## VIPP1-TurboID proximity labeling in Chlamydomonas reinhardtii under ambient conditions without added biotin

VIPP1 (vesicle-inducing protein in plastids 1) forms large assemblies at chloroplast membranes and is involved in thylakoid biogenesis and in coping with membrane stress. VIPP1 fused to TurboID was expressed in Chlamydomonas UVM4 cells, which were labeled using only the biotin present in the cells. Streptavidin pull-downs were compared with those from chloroplast-targeted mCherry-TurboID lines to separate specific neighbours from generally labeled abundant proteins.

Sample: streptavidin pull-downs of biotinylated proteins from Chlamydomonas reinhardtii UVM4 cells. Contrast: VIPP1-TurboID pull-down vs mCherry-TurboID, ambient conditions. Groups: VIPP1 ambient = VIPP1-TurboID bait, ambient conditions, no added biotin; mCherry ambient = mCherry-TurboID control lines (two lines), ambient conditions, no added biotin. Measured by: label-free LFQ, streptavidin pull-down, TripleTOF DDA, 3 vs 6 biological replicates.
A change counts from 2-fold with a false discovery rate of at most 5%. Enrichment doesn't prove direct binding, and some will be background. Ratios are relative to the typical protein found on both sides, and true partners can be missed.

Of 211 proteins tested, 7 were enriched.

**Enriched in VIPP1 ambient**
Gene name	Protein name	Factor	Same direction in
VIP1		2400-fold	3/3
CHLRE_06g269050v5	NAD(P)-binding domain-containing protein	3-fold	3/3
CHLRE_06g250100v5	Uncharacterized protein	2.8-fold	3/3
CHLRE_07g325736v5	Plastid lipid-associated protein/fibrillin conserved domain-containing protein	2.6-fold	3/3
CHLRE_04g220200v5	RCK N-terminal domain-containing protein	2-fold	3/3

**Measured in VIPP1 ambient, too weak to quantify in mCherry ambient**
Gene	Name	Replicates detected
CHLRE_07g333150v5	Uncharacterized protein	3/3
PSAL		3/3

VIPP1 itself dominates the enrichment, as expected for a self-biotinylated bait. Other hits include a fibrillin-domain plastid lipid-associated protein, an NAD(P)-binding domain protein, and PSAL, a photosystem I subunit detected only with the bait.